## Arabidopsis thaliana ADT1 (Arogenate dehydratase/prephenate dehydratase 1, chloroplastic) [Q9SA96]

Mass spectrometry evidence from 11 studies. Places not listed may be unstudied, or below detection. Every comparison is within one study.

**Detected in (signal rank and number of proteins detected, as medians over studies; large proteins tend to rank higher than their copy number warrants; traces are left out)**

rosette — #2400 of 4600 (2 studies, 1900 to 2900)
seedling — #3000 of 5500 (4 studies, 2300 to 4200)
whole plant — #5100 of 8500 (2 studies, 4300 to 5900)
seed — #5000 of 7800 (1 study)

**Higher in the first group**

var1-1 mutant vs wild type, under cold stress at 12 °C, in whole Arabidopsis thaliana plants: quantified only in var1 cold (n=3)

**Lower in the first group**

nitrogen starvation vs control with nitrogen, in Arabidopsis thaliana Col-0 plants: 2.2× (n=4)
carbon starvation vs control with carbon, in atg5 knockout, in Arabidopsis thaliana plants: 4.9× (n=4)
carbon starvation vs control with carbon, in atg7 knockout, in Arabidopsis thaliana plants: 12× (n=4)
nitrogen starvation vs control with nitrogen, in atg7 knockout, in Arabidopsis thaliana plants: 2.4× (n=4)
carbon starvation vs control with carbon, in atg8 nine-gene mutant, in Arabidopsis thaliana plants: 15× (n=4)

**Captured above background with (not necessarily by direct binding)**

YFP-RH3 pull-down vs untransformed control, Pst DC3000 hrcC- inoculated, in anti-GFP pull-downs from leaves of adult Arabidopsis thaliana plants inoculated with Pseudomonas syringae pv. tomato DC3000 hrcC-: quantified only in RH3 hrcC- (n=3)
YFP-RH3 pull-down vs untransformed control, Pst DC3000 (HopZ1a) inoculated, in anti-GFP pull-downs from leaves of adult Arabidopsis thaliana plants inoculated with Pseudomonas syringae pv. tomato DC3000 (HopZ1a): quantified only in RH3 HopZ1a (n=3)